Microsomal glutathione S-transferase 2 (Mgst2), Rattus norvegicus

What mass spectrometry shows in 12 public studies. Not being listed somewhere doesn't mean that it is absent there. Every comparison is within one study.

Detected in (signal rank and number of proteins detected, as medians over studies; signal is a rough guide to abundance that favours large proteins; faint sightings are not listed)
• NR8383 cells: rank 660 of 6000 (1 study)
• bone marrow mesenchymal stromal cells: rank 810 of 7300 (1 study)
• primary hepatocytes: rank 670 of 2200 (1 study)
• lung: rank 1500 of 7600 (2 studies, 630 to 2300)
• liver: rank 1400 of 4300 (4 studies, 780 to 2300)
• biotube graft: rank 1100 of 1600 (1 study)

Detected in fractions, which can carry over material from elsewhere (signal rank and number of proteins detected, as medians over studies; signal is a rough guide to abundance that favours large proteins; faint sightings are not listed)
• liver, microsomes: rank 800 of 5400 (1 study)

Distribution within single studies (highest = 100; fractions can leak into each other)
• tumor cell spheroids 100, angiotumoroids 73, microvascular fragment spheroids 6

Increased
• angiotumoroid (tumor cells plus microvascular fragments) vs microvascular fragment spheroid — angiotumoroids of primary rat breast tumor cells co-cultured with adipose-derived microvascular fragments in low-attachment culture vs spheroids of rat adipose-derived microvascular fragments grown in low-attachment culture — 12-fold (n=4)
• high-dose disulfiram vs control diet — liver of adult male Sprague-Dawley rats fed a standard diet — 1.6-fold (n=8)

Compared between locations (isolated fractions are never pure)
• lung vs kidney — Rattus norvegicus — quantified only in lung (n=4)